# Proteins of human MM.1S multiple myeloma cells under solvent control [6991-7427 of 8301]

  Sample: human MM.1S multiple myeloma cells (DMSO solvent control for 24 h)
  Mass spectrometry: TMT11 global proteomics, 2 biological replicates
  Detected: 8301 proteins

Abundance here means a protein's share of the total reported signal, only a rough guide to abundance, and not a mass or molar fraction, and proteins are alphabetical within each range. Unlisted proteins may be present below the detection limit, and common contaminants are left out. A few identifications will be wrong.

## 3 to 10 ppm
ATP-dependent translocase ABCB1 (ABCB1); ATP-binding cassette sub-family D member 1 (ABCD1); Abl interactor 2 (ABI2); Acyl-CoA-binding domain-containing protein 4 (ACBD4); Beta-actin-like protein 2 (ACTBL2); Actin-related protein 3B (ACTR3B); tRNA-specific adenosine deaminase 1 (ADAT1); Adhesion G-protein coupled receptor G5 (ADGRG5); Adiponectin receptor protein 1 (ADIPOR1); ADP-ribosylhydrolase ARH1 (ADPRH); Zinc finger protein AEBP2 (AEBP2); N(4)-(beta-N-acetylglucosaminyl)-L-asparaginase (AGA); Aldehyde dehydrogenase, mitochondrial (ALDH2); Anaphase-promoting complex subunit 11 (ANAPC11); Anaphase-promoting complex subunit 13 (ANAPC13); Ankyrin repeat domain-containing protein 13D (ANKRD13D); Ankyrin repeat domain-containing protein 46 (ANKRD46); Adenine nucleotide translocase lysine N-methyltransferase (ANTKMT); AP-1 complex-associated regulatory protein (AP1AR); AP-4 complex subunit sigma-1 (AP4S1); Arf-GAP with Rho-GAP domain, ANK repeat and PH domain-containing protein 2 (ARAP2); Rho guanine nucleotide exchange factor 3 (ARHGEF3); ADP-ribosylation factor-like protein 6-interacting protein 6 (ARL6IP6); Armadillo repeat-containing protein 7 (ARMC7).
Arylsulfatase K (ARSK); ASNSD1 upstream open reading frame protein (ASDURF); Argininosuccinate synthase (ASS1); Sodium/potassium-transporting ATPase subunit beta-1 (ATP1B1); Plasma membrane calcium-transporting ATPase 3 (ATP2B3); Ataxin-7-like protein 3 (ATXN7L3); RNA 5'-monophosphate methyltransferase (BCDIN3D); Apoptosis regulator Bcl-2 (BCL2); BCLAF1 and THRAP3 family member 3 (BCLAF3); Protein bicaudal D homolog 1 (BICD1); Myc box-dependent-interacting protein 1 (BIN1); Bridge-like lipid transfer protein family member 2 (BLTP2); Basic helix-loop-helix ARNT-like protein 1 (BMAL1); BRI3-binding protein (BRI3BP); Seipin (BSCL2); BTB/POZ domain-containing protein 8 (BTBD8); Protein BTG2 (BTG2); Protein BTG3 (BTG3); Butyrophilin subfamily 3 member A2 (BTN3A2); Transmembrane protein C16orf54 (C16orf54); Uncharacterized protein C1orf226 (C1orf226); Protein C3orf33 (C3orf33); Renal cancer differentiation gene 1 protein (C4orf46); Uncharacterized protein C9orf40 (C9orf40).
Calcium-binding protein 39-like (CAB39L); Calcium-dependent secretion activator 1 (CADPS); Calcium homeostasis modulator protein 5 (CALHM5); Calcium/calmodulin-dependent protein kinase type IV (CAMK4); Calpain-6 (CAPN6); Caspase recruitment domain-containing protein 16 (CARD16); Putative caspase recruitment domain-containing protein 17P (CARD17P); Caspase recruitment domain-containing protein 8 (CARD8); Protein CBFA2T2 (CBFA2T2); Chromobox protein homolog 6 (CBX6); Coiled-coil domain-containing protein 138 (CCDC138); Coiled-coil domain-containing protein 14 (CCDC14); Coiled-coil domain-containing protein 149 (CCDC149); Girdin (CCDC88A); G1/S-specific cyclin-E1 (CCNE1); Cyclin-L2 (CCNL2); Cyclin-Y-like protein 1 (CCNYL1); C-C chemokine receptor type 1 (CCR1); C-C chemokine receptor type 10 (CCR10); Natural killer cell receptor 2B4 (CD244); CMRF35-like molecule 8 (CD300A); Leukocyte antigen CD37 (CD37); CD99 antigen (CD99); M-phase inducer phosphatase 2 (CDC25B).
Cdc42 effector protein 3 (CDC42EP3); CDAN1-interacting nuclease 1 (CDIN1); Cerebral dopamine neurotrophic factor (CDNF); Cysteine-rich DPF motif domain-containing protein 1 (CDPF1); CCAAT/enhancer-binding protein gamma (CEBPG); Cell surface hyaluronidase CEMIP2 (CEMIP2); Centrosomal protein of 162 kDa (CEP162); Centrosomal protein 20 (CEP20); Ceramide kinase (CERK); Beta-chimaerin (CHN2); Cholinephosphotransferase 1 (CHPT1); Carbohydrate sulfotransferase 15 (CHST15); C-type lectin domain family 7 member A (CLEC7A); CAP-Gly domain-containing linker protein 4 (CLIP4); Dual specificity protein kinase CLK4 (CLK4); CCR4-NOT transcription complex subunit 8 (CNOT8); COMM domain-containing protein 3 (COMMD3); Centrosomal P4.1-associated protein (CPAP); Copine-2 (CPNE2); Protein disulfide isomerase CRELD1 (CRELD1); Cystatin-C (CST3); Src substrate cortactin (CTTN); Cytohesin-4 (CYTH4); Dolichyl-diphosphooligosaccharide--protein glycosyltransferase subunit DAD1 (DAD1).
DDB1- and CUL4-associated factor 15 (DCAF15); Protein DGCR6L (DGCR6L); Putative pre-mRNA-splicing factor ATP-dependent RNA helicase DHX32 (DHX32); Disks large homolog 3 (DLG3); UDP-N-acetylglucosamine--dolichyl-phosphate N-acetylglucosaminephosphotransferase (DPAGT1); Probable E3 ubiquitin-protein ligase DTX2 (DTX2); Dual specificity phosphatase 28 (DUSP28); Dual specificity protein phosphatase 4 (DUSP4); Cytoplasmic dynein 1 intermediate chain 1 (DYNC1I1); Dynein light chain Tctex-type 1 (DYNLT1); Transcription factor E2F6 (E2F6); 3-beta-hydroxysteroid-Delta(8),Delta(7)-isomerase (EBP); EF-hand calcium-binding domain-containing protein 7 (EFCAB7); EH domain-containing protein 3 (EHD3); Eukaryotic translation initiation factor 4E-binding protein 2 (EIF4EBP2); RNA polymerase II elongation factor ELL2 (ELL2); Ecto-NOX disulfide-thiol exchanger 2 (ENOX2); Ectonucleoside triphosphate diphosphohydrolase 4 (ENTPD4); Protein EOLA1 (EOLA1/EOLA2); EPM2A-interacting protein 1 (EPM2AIP1); DNA excision repair protein ERCC-8 (ERCC8); Ewing's tumor-associated antigen 1 (ETAA1); Envoplakin (EVPL); Gastrotropin (FABP6).
Protein NOXP20 (FAM114A1); Protein FAM161A (FAM161A); Protein FAM234B (FAM234B); Protein FAM8A1 (FAM8A1); Fanconi-associated nuclease 1 (FAN1); F-box/LRR-repeat protein 17 (FBXL17); F-box/LRR-repeat protein 7 (FBXL7); Fasciculation and elongation protein zeta-2 (FEZ2); Choline/ethanolamine transporter FLVCR1 (FLVCR1); Forkhead box protein N3 (FOXN3); FAD-dependent oxidoreductase domain-containing protein 2 (FOXRED2); Glucose-6-phosphatase 3 (G6PC3); Germinal center-associated signaling and motility protein (GCSAM); Ganglioside-induced differentiation-associated protein 1 (GDAP1); Lysophospholipase D GDPD1 (GDPD1); Gem-associated protein 7 (GEMIN7); GDNF family receptor alpha-1 (GFRA1); Glucose-induced degradation protein 4 homolog (GID4); GTPase IMAP family member 2 (GIMAP2); Glycerate kinase (GLYCTK); Guanine nucleotide-binding protein G(I)/G(S)/G(O) subunit gamma-2 (GNG2); N-acetylglucosamine-1-phosphotransferase subunits alpha/beta (GNPTAB); Vesicle transport protein GOT1B (GOLT1B); G-protein-signaling modulator 3 (GPSM3).
Glutathione peroxidase 3 (GPX3); Protein Aster-C (GRAMD1C); Genetic suppressor element 1 (GSE1); GSK3B-interacting protein (GSKIP); Gelsolin (GSN); Histone H1.1 (H1-1); Methyltransferase domain-containing protein (H3BQF6); Hydroxyacylglutathione hydrolase-like protein (HAGHL); Polyamine deacetylase HDAC10 (HDAC10); HEAT repeat-containing protein 5A (HEATR5A); E3 ubiquitin-protein ligase HECW1 (HECW1); Helicase POLQ-like (HELQ); Homeodomain-interacting protein kinase 2 (HIPK2/HIPK1); Homeobox protein Hox-B4 (HOXB4); Hippocalcin-like protein 4 (HPCAL4); Voltage-gated hydrogen channel 1 (HVCN1); Hydroxylysine kinase (HYKK); Intraflagellar transport protein 172 homolog (IFT172); Intraflagellar transport protein 52 homolog (IFT52); Intraflagellar transport protein 57 homolog (IFT57); Intraflagellar transport protein 81 homolog (IFT81); Insulin-like growth factor 1 (IGF1); KICSTOR complex protein ITFG2 (ITFG2); Centromere protein R (ITGB3BP).
Integral membrane protein 2A (ITM2A); Inositol 1,4,5-trisphosphate receptor-interacting protein (ITPRIP); Protein Jade-3 (JADE3); Protein jagged-1 (JAG1); Protein Jumonji (JARID2); Josephin-1 (JOSD1); Kalirin (KALRN); BTB/POZ domain-containing protein KCTD21 (KCTD21); Bifunctional peptidase and arginyl-hydroxylase JMJD5 (KDM8); KH domain-containing, RNA-binding, signal transduction-associated protein 2 (KHDRBS2); Uncharacterized protein KIAA0040 (KIAA0040); Putative monooxygenase p33MONOX (KIAA1191); Krueppel-like factor 12 (KLF12); Kelch-like protein 22 (KLHL22); Kelch-like protein 26 (KLHL26); Lethal(3)malignant brain tumor-like protein 4 (L3MBTL4); Left-right determination factor 2 (LEFTY2/LEFTY1); LIX1-like protein (LIX1L); LIM domain transcription factor LMO4 (LMO4); Acyl-CoA:lysophosphatidylglycerol acyltransferase 1 (LPGAT1); Low-density lipoprotein receptor-related protein 10 (LRP10); LysM and putative peptidoglycan-binding domain-containing protein 3 (LYSMD3); Macrophage immunometabolism regulator (MACIR); Transcription factor MafK (MAFK).
Dual specificity mitogen-activated protein kinase kinase 5 (MAP2K5); MAP7 domain-containing protein 2 (MAP7D2); Microtubule-associated protein tau (MAPT); E3 ubiquitin-protein ligase MARCHF7 (MARCHF7); MAP/microtubule affinity-regulating kinase 4 (MARK4); Myelin basic protein (MBP); Mucolipin-1 (MCOLN1); Myocyte-specific enhancer factor 2A (MEF2A); Protein N-lysine methyltransferase METTL21A (METTL21A); tRNA N(3)-cytidine methyltransferase METTL2A (METTL2A); tRNA N(3)-cytidine methyltransferase METTL6 (METTL6); RNA-binding E3 ubiquitin-protein ligase MEX3C (MEX3C); Major facilitator superfamily domain-containing protein 6 (MFSD6); MICAL-like protein 2 (MICALL2); Mitoguardin 2 (MIGA2); Ubiquitin carboxyl-terminal hydrolase MINDY-2 (MINDY2); MLX-interacting protein (MLXIP); MOB-like protein phocein (MOB4); Myb/SANT-like DNA-binding domain-containing protein 4 (MSANTD4); Metal regulatory transcription factor 1 (MTF1); Bifunctional methylenetetrahydrofolate dehydrogenase/cyclohydrolase 2, mitochondrial (MTHFD2L); Phosphatidylinositol-3,5-bisphosphate 3-phosphatase MTMR8 (MTMR8); Peptide chain release factor 1, mitochondrial (MTRF1); Mitochondrial translation release factor in rescue (MTRFR).
Structure-specific endonuclease subunit MUS81 (MUS81); Myc proto-oncogene protein (MYC); Myosin light chain kinase, smooth muscle (MYLK); Unconventional myosin-IXa (MYO9A); NEDD4-binding protein 2-like 2 (N4BP2L2); Nucleosome assembly protein 1-like 2 (NAP1L2/NAP1L3); Alpha/beta-tubulin-N-acetyltransferase 9 (NAT9); Negative regulator of P-body association (NBDY); Neurobeachin (NBEA); Protein NDRG2 (NDRG2); NADH dehydrogenase [ubiquinone] 1 alpha subcomplex assembly factor 8 (NDUFAF8); NADH dehydrogenase [ubiquinone] 1 beta subcomplex subunit 2, mitochondrial (NDUFB2); NADH dehydrogenase [ubiquinone] 1 beta subcomplex subunit 8, mitochondrial (NDUFB8); Endonuclease 8-like 3 (NEIL3); Serine/threonine-protein kinase Nek3 (NEK3); Neuroepithelial cell-transforming gene 1 protein (NET1); NHS-like protein 3 (NHSL3); Ninein (NIN); NF-kappa-B inhibitor-interacting Ras-like protein 1 (NKIRAS1); Nuclear receptor subfamily 2 group C member 1 (NR2C1); Mineralocorticoid receptor (NR3C2); Transforming growth factor beta activator LRRC33 (NRROS); Protein N-terminal glutamine amidohydrolase (NTAQ1); Overexpressed in colon carcinoma 1 protein (OCC1).
Occludin (OCLN); 2-oxoglutarate and iron-dependent oxygenase domain-containing protein 3 (OGFOD3); N-glycosylase/DNA lyase (OGG1); Oxysterol-binding protein-related protein 6 (OSBPL6); P2X purinoceptor 5 (P2RX5); Peroxisomal N(1)-acetyl-spermine/spermidine oxidase (PAOX); Protein mono-ADP-ribosyltransferase PARP8 (PARP8); Phenazine biosynthesis-like domain-containing protein (PBLD); Polycomb group RING finger protein 1 (PCGF1); Polycomb group RING finger protein 5 (PCGF5); Pecanex-like protein 3 (PCNX3); cGMP-inhibited 3',5'-cyclic phosphodiesterase 3B (PDE3B); High affinity cAMP-specific and IBMX-insensitive 3',5'-cyclic phosphodiesterase 8A (PDE8A); Serine/threonine-protein kinase PDIK1L (PDIK1L); Peroxisome biogenesis factor 10 (PEX10); Peroxisome biogenesis factor 2 (PEX2); Protein-glucosylgalactosylhydroxylysine glucosidase (PGGHG); Protein PIMREG (PIMREG); Type 2 phosphatidylinositol 4,5-bisphosphate 4-phosphatase (PIP4P2); Membrane-associated tyrosine- and threonine-specific cdc2-inhibitory kinase (PKMYT1); Plakophilin-4 (PKP4); 1-phosphatidylinositol 4,5-bisphosphate phosphodiesterase beta-1 (PLCB1); Pleckstrin homology domain-containing family M member 1 (PLEKHM1); Patatin-like phospholipase domain-containing protein 4 (PNPLA4).
POC1 centriolar protein homolog A (POC1A); POC1 centriolar protein homolog B (POC1B); DNA polymerase delta subunit 4 (POLD4); DNA polymerase kappa (POLK); DNA-directed RNA polymerase I subunit RPA12 (POLR1H); Protein O-linked-mannose beta-1,4-N-acetylglucosaminyltransferase 2 (POMGNT2); Protein phosphatase 1 regulatory subunit 3D (PPP1R3D); Proline-rich protein 3 (PRR3); Tyrosine-protein phosphatase non-receptor type 3 (PTPN3); Receptor-type tyrosine-protein phosphatase kappa (PTPRK); tRNA pseudouridine synthase-like 1 (PUSL1); Parvalbumin alpha (PVALB); R3H domain-containing protein 2 (R3HDM2); DNA repair protein RAD51 homolog 3 (RAD51C); DNA repair protein RAD51 homolog 4 (RAD51D); Ral GTPase-activating protein subunit alpha-2 (RALGAPA2); RNA binding protein fox-1 homolog 2 (RBFOX2); Receptor expression-enhancing protein 1 (REEP1); Reticulophagy regulator 2 (RETREG2); Ral guanine nucleotide dissociation stimulator-like 1 (RGL1); RanBP2-like and GRIP domain-containing protein 3 (RGPD3); Rhomboid domain-containing protein 2 (RHBDD2); 2-iminobutanoate/2-iminopropanoate deaminase (RIDA); E3 ubiquitin-protein ligase RNF138 (RNF138).
RING finger protein 141 (RNF141); E3 ubiquitin-protein ligase RNF187 (RNF187); E3 ubiquitin-protein ligase RNF4 (RNF4); E3 ubiquitin-protein ligase RNF5 (RNF5); Reactive oxygen species modulator 1 (ROMO1); Ribosomal protein eL22-like (RPL22L1); Ras-related GTP-binding protein D (RRAGD); Reticulon-3 (RTN3); RUN domain-containing protein 1 (RUNDC1); Ribitol-5-phosphate xylosyltransferase 1 (RXYLT1); S-adenosylmethionine sensor upstream of mTORC1 (SAMTOR); Suppressor APC domain-containing protein 2 (SAPCD2); Protein strawberry notch homolog 2 (SBNO2); SCAN domain-containing protein 1 (SCAND1); Scinderin (SCIN); Succinate dehydrogenase cytochrome b560 subunit, mitochondrial (SDHC); Protein transport protein Sec61 subunit gamma (SEC61G); Sentrin-specific protease 8 (SENP8); Neuronal-specific septin-3 (SEPTIN3); Sestrin-2 (SESN2); Swi5-dependent recombination DNA repair protein 1 homolog (SFR1); Phosphatidylcholine:ceramide cholinephosphotransferase 1 (SGMS1); N-sulphoglucosamine sulphohydrolase (SGSH); SH2B adapter protein 1 (SH2B1).
Protein SHQ1 homolog (SHQ1); Protein Shroom1 (SHROOM1); SID1 transmembrane family member 2 (SIDT2); SIN3-HDAC complex-associated factor (SINHCAF); NAD-dependent protein deacetylase sirtuin-7 (SIRT7); Ski-like protein (SKIL); S-phase kinase-associated protein 2 (SKP2); Monocarboxylate transporter 10 (SLC16A10); Sodium-dependent phosphate transporter 1 (SLC20A1); Peroxisomal membrane protein PMP34 (SLC25A17); Solute carrier family 25 member 36 (SLC25A36); Mitochondrial nicotinamide adenine dinucleotide transporter SLC25A51 (SLC25A51/SLC25A52); Sulfate transporter (SLC26A2); Long-chain fatty acid transport protein 3 (SLC27A3); Equilibrative nucleoside transporter 1 (SLC29A1); Solute carrier family 2, facilitated glucose transporter member 3 (SLC2A3/SLC2A14); Proton-coupled zinc antiporter SLC30A5 (SLC30A5); CMP-sialic acid transporter (SLC35A1); GDP-fucose transporter 1 (SLC35C1); Solute carrier family 35 member F2 (SLC35F2); Solute carrier family 35 member F6 (SLC35F6); Neutral amino acid transporter 9 (SLC38A9); Zinc transporter ZIP11 (SLC39A11); Y+L amino acid transporter 2 (SLC7A6).
Solute carrier organic anion transporter family member 3A1 (SLCO3A1); Protein SLX4IP (SLX4IP); snRNA-activating protein complex subunit 5 (SNAPC5); Synphilin-1 (SNCAIP); U11/U12 small nuclear ribonucleoprotein 25 kDa protein (SNRNP25); Beta-1-syntrophin (SNTB1); Sorting nexin-22 (SNX22); Spermatogenesis-associated protein 20 (SPATA20); Spermatogenesis-associated protein 24 (SPATA24); Serine peptidase inhibitor Kazal type 2 (SPINK2); Protein spinster homolog 1 (SPNS1); Signal peptide peptidase-like 2A (SPPL2A); SPRY domain-containing protein 7 (SPRYD7); Sterol regulatory element-binding protein 2 (SREBF2); SRR1-like protein (SRRD); Serine/arginine-rich splicing factor 8 (SRSF8); Suppressor of tumorigenicity 7 protein (ST7); START domain-containing protein 10 (STARD10); Signal transducer and activator of transcription 4 (STAT4); Suppressor of fused homolog (SUFU); Transcription initiation factor TFIID subunit 11 (TAF11); TBC1 domain family member 12 (TBC1D12); TBC1 domain family member 8B (TBC1D8B); TBC1 domain family member 9 (TBC1D9).
Transcription factor 19 (TCF19); Trichoplein keratin filament-binding protein (TCHP); TCF3 fusion partner (TFPT); Protein THEMIS2 (THEMIS2); Metalloproteinase inhibitor 1 (TIMP1); TLE family member 5 (TLE5); Talin-2 (TLN2); Talin rod domain-containing protein 1 (TLNRD1); Toll-like receptor 7 (TLR7); Transmembrane and coiled-coil domains protein 2 (TMCC2); Transmembrane protein 120A (TMEM120A); Transmembrane protein 141 (TMEM141); Transmembrane protein 14C (TMEM14C); Transmembrane protein 177 (TMEM177); Transmembrane protein 179B (TMEM179B); Transmembrane protein 183A (TMEM183A/TMEM183BP); Transmembrane protein 184B (TMEM184B); Transmembrane protein 201 (TMEM201); Transmembrane protein 268 (TMEM268); Transmembrane protein 59 (TMEM59); Tropomodulin-2 (TMOD2); BTB/POZ domain-containing adapter for CUL3-mediated RhoA degradation protein 2 (TNFAIP1); TNFAIP3-interacting protein 2 (TNIP2); TOM1-like protein 1 (TOM1L1).
Tubulin polyglutamylase complex subunit 1 (TPGS1); Protein-tyrosine sulfotransferase 1 (TPST1); E3 ubiquitin ligase TRAF3IP2 (TRAF3IP2); Trafficking kinesin-binding protein 1 (TRAK1); E3 ubiquitin-protein ligase TRIM37 (TRIM37); Tripartite motif-containing protein 44 (TRIM44); tRNA:m(4)X modification enzyme TRM13 homolog (TRMT13); Transient receptor potential cation channel subfamily V member 3 (TRPV3); Tetraspanin-31 (TSPAN31); Testis-specific Y-encoded-like protein 2 (TSPYL2); Tetratricopeptide repeat protein 7B (TTC7B); Tubulin gamma-2 chain (TUBG2); UBA-like domain-containing protein 1 (UBALD1); Ubiquitin-conjugating enzyme E2 D1 (UBE2D1); Ubiquitin-conjugating enzyme E2 D2 (UBE2D2); Ubiquitin-conjugating enzyme E2 J2 (UBE2J2); Serine/threonine-protein kinase ULK1 (ULK1); Ubiquitin carboxyl-terminal hydrolase 30 (USP30); Vesicle-associated membrane protein 3 (VAMP3); Vesicle-associated membrane protein 4 (VAMP4); Vezatin (VEZT); Vacuole membrane protein 1 (VMP1); Actin-binding protein WASF1 (WASF1); Actin-binding protein WASF3 (WASF3).
WD repeat-containing protein 19 (WDR19); WASP homolog-associated protein with actin, membranes and microtubules (WHAMM); Whirlin (WHRN); X-box-binding protein 1 (XBP1); Xyloside xylosyltransferase 1 (XXYLT1); Xylosyltransferase 2 (XYLT2); YY1-associated factor 2 (YAF2); Zinc finger and BTB domain-containing protein 43 (ZBTB43); Zinc finger and BTB domain-containing protein 5 (ZBTB5); Palmitoyltransferase ZDHHC23 (ZDHHC23); mRNA decay activator protein ZFP36 (ZFP36); Lateral signaling target protein 2 homolog (ZFYVE28); Zinc fingers and homeoboxes protein 1, isoform 2 (ZHX1-C8orf76/C8orf76); Zinc finger MYM-type protein 1 (ZMYM1); Zinc finger MYM-type protein 5 (ZMYM5); Zinc finger protein 184 (ZNF184); Zinc finger protein 275 (ZNF275); Zinc finger protein 428 (ZNF428); Zinc finger protein 444 (ZNF444); Zinc finger protein 48 (ZNF48); Zinc finger protein 507 (ZNF507); Zinc finger protein 639 (ZNF639); Zinc finger protein 669 (ZNF669); Zinc finger protein 670 (ZNF670).
Zinc finger protein 701 (ZNF701); Zinc finger protein 709 (ZNF709/ZNF627); Zinc finger protein 746 (ZNF746); Zinc finger protein 813 (ZNF813); Zinc finger and SCAN domain-containing protein 21 (ZSCAN21).